== PF3D7_0523600, GINS subunit domain-containing protein, Plasmodium falciparum [A0A5K1K8Q3] ==

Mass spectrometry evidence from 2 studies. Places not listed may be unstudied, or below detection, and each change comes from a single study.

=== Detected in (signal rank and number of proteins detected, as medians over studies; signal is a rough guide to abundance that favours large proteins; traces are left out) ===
• stage V gametocytes	rank 660 of 2300 (1 study)
• gametocytes	rank 2400 of 4300 (1 study)
• cultured cells	rank 2700 of 4200 (1 study)

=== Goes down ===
• GID2 knockout vs wild type [Plasmodium falciparum parasites in cultured human red blood cells, whole cell lysate]: 1.6× (n=5)
• DPL deletion vs wild type, day 6 [Plasmodium falciparum IGP2 gametocytes in cultured human red blood cells]: 1.9× (n=4)
• DPL deletion vs wild type, day 9 [Plasmodium falciparum IGP2 gametocytes in cultured human red blood cells]: 2.4× (n=4)
• DPL deletion vs wild type, day 12 [Plasmodium falciparum IGP2 gametocytes in cultured human red blood cells]: 3.9× (n=4)